== SCO0257, Amidohydrolase-related domain-containing protein, Streptomyces coelicolor ==

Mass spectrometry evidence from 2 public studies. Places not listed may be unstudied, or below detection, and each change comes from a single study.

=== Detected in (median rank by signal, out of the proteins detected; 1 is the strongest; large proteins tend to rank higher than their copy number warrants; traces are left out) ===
cultured cells | #950 of 1600 (1 study)

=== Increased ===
Streptomyces coelicolor colonies grown on SFM agar; strain 2H1I vs wild type: quantified only in 2H1I (n=3)
Streptomyces coelicolor colonies grown on SFM agar; strain 8H1B vs wild type: quantified only in 8H1B (n=3)